== Lipids in calcific versus mildly diseased regions of bicuspid aortic valves from women with fibro-calcific aortic valve disease ==

Aortic valves removed at valve replacement for severe aortic stenosis were dissected under a stereomicroscope into mildly diseased, fibrotic and calcific pieces. This comparison covers bicuspid valves, a congenital variant with two leaflets instead of three, from female patients. Lipids were extracted and measured by reversed-phase LC-MS in positive ion mode against class-matched internal standards, per milligram of wet tissue. Much of the valve's neutral lipid is thought to come from LDL and Lp(a) particles that lodge in the leaflets from blood.

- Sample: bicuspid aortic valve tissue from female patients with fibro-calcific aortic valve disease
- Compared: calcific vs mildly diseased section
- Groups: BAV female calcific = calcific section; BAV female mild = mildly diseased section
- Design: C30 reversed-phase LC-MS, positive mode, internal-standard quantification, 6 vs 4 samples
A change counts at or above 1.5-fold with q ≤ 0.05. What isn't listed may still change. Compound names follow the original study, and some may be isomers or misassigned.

Of 474 compounds tested, 101 were higher and 2 lower in “BAV female calcific” than in “BAV female mild”.

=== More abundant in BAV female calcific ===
Cer 33:1;O2: 21x, 6/6 agree; Cer 16:1;O2/24:2: 15x, 6/6 agree; Cer 18:0;O/16:0: 15x, 6/6 agree; Cer 18:0;O/24:1: 13x, 6/6 agree; Cer 18:2;O2/14:0: 13x, 6/6 agree; CE 17:1: 12x, 6/6 agree; Cer 18:2;O2/16:0: 11x, 6/6 agree; Hex1Cer 32:1;O2: 11x, 6/6 agree; Cer 34:1;O2: 10x, 6/6 agree; LPC O-18:0: 10x, 6/6 agree; CE 18:0: 9.5x, 6/6 agree; LPC O-20:0: 9.4x, 6/6 agree; CE 16:1: 9.3x, 6/6 agree; Cer 17:0;O/24:0: 9x, 6/6 agree; CE 22:4: 8.7x, 6/6 agree; Cer 18:0;O4/24:0: 8.5x, 6/6 agree; LPC O-16:0: 7.8x, 6/6 agree; Hex1Cer 33:1;O2: 7.7x, 6/6 agree; Cer 18:1;O/24:1: 7.1x, 6/6 agree; Cer 18:1;O/23:0: 6.9x, 6/6 agree; Cer 18:0;O/20:0: 6.8x, 6/6 agree; Cer 18:1;O/24:0: 6.7x, 6/6 agree; CE 20:3: 6.6x, 6/6 agree; Cer 18:0;O/23:0: 6.6x, 5/5 agree; LPC P-18:0: 6.5x, 6/6 agree.
Cer 35:1;O2: 6.5x, 6/6 agree; CE 16:0: 6.2x, 6/6 agree; Cer 39:1;O2: 6.1x, 6/6 agree; DG 18:1_20:1: 6x, 6/6 agree; Cer 16:1;O2/24:1: 5.9x, 6/6 agree; Cer 18:2;O2/20:0: 5.9x, 6/6 agree; DG 34:3: 5.8x, 6/6 agree; Cer 18:2;O2/23:0: 5.7x, 6/6 agree; Cer 18:1;O2/22:2: 5.4x, 6/6 agree; Cer 19:1;O2/22:0: 5.2x, 6/6 agree; Hex3Cer 32:1;O2: 5.1x, 6/6 agree; CE 22:5: 5.1x, 6/6 agree; Cer 16:1;O2/22:0: 5.1x, 6/6 agree; SM 34:2;O3: 5x, 6/6 agree; LPC 17:1: 5x, 6/6 agree; Cer 18:2;O2/18:0: 4.9x, 6/6 agree; Cer 17:1;O2/24:1: 4.9x, 6/6 agree; Cer 17:0;O3/24:1: 4.9x, 6/6 agree; CE 18:1: 4.7x, 6/6 agree; Cer 18:0;O2/16:0: 4.7x, 6/6 agree; LPC 20:2: 4.6x, 5/6 agree; Cer 18:1;O/22:0: 4.6x, 6/6 agree; CE 22:6: 4.4x, 6/6 agree; SM 34:3;O2: 4.4x, 6/6 agree; SM 32:1;O3: 4.4x, 6/6 agree.
CE 18:3: 4.3x, 6/6 agree; SM 33:2;O2: 4.3x, 6/6 agree; Cer 18:0;O/24:0: 4.3x, 6/6 agree; LPC 20:3: 4.3x, 6/6 agree; Hex1Cer 41:1;O2: 4.3x, 6/6 agree; LPC 22:5: 4.2x, 6/6 agree; LPC 16:1: 4.2x, 6/6 agree; CE 20:5: 4.1x, 6/6 agree; Cer 16:1;O2/24:0: 4.1x, 6/6 agree; SM 34:2;O2: 4x, 6/6 agree; DG 36:3: 4x, 6/6 agree; CE 20:4: 3.9x, 6/6 agree; Cer 18:1;O2/25:1: 3.9x, 6/6 agree; SM 33:1;O3: 3.8x, 6/6 agree; SM 32:1;O2: 3.8x, 6/6 agree; Cer 18:2;O2/22:0: 3.7x, 6/6 agree; DG 38:6: 3.7x, 6/6 agree; DG 40:6: 3.6x, 6/6 agree; LPC 18:0: 3.6x, 6/6 agree; GM3 39:1;O2: 3.6x, 6/6 agree; SM 33:1;O2: 3.6x, 6/6 agree; Cer 18:1;O2/23:0: 3.6x, 6/6 agree; DG 36:2: 3.6x, 6/6 agree; SM 32:2;O2: 3.5x, 6/6 agree; Cer 19:1;O2/24:0: 3.5x, 6/6 agree.
LPC P-16:0: 3.5x, 6/6 agree; LPC 14:0: 3.4x, 6/6 agree; CE 18:2: 3.4x, 6/6 agree; SM 34:1;O3: 3.4x, 6/6 agree; SM 35:2;O2: 3.4x, 6/6 agree; SM 33:0;O2: 3.4x, 6/6 agree; SM 32:0;O2: 3.4x, 6/6 agree; Cer 19:1;O2/24:1: 3.3x, 6/6 agree; Cer 18:0;O2/23:0: 3.3x, 6/6 agree; Cer 18:2;O2/24:0: 3.2x, 6/6 agree; SM 39:2;O2: 3.2x, 6/6 agree; SM 34:1;O4: 3.2x, 6/6 agree; SM 41:2;O2: 3.1x, 6/6 agree; DG 34:2: 3.1x, 6/6 agree; SM 39:1;O2: 3x, 6/6 agree; Cer 18:2;O2/24:2: 3x, 6/6 agree; SM 41:1;O2: 3x, 6/6 agree; SM 31:1;O2: 3x, 6/6 agree; SM 36:3;O2: 2.9x, 6/6 agree; DG 36:1: 2.9x, 6/6 agree; GM3 40:2;O2: 2.7x, 6/6 agree; SM 40:2;O2: 2.7x, 6/6 agree; Hex1Cer 18:1;O2/16:0: 2.6x, 6/6 agree; Cholesterol: 2.5x, 6/6 agree; Cer 18:2;O2/24:1: 2.4x, 6/6 agree.
GM3 41:1;O2: 2.2x, 6/6 agree.

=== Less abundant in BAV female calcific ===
PS 18:1_22:1: 3.6x, 6/6 agree; PS 18:1_20:1: 2.9x, 6/6 agree.

Calcific tissue carries many-fold more ceramides, including 1-deoxy-type species such as Cer 18:0;O/16:0, along with cholesteryl esters and ether-linked lysophosphatidylcholines. Two phosphatidylserines, PS 18:1_22:1 and PS 18:1_20:1, fall. Because the sections were dissected by eye, each piece may also hold varying amounts of adjacent tissue.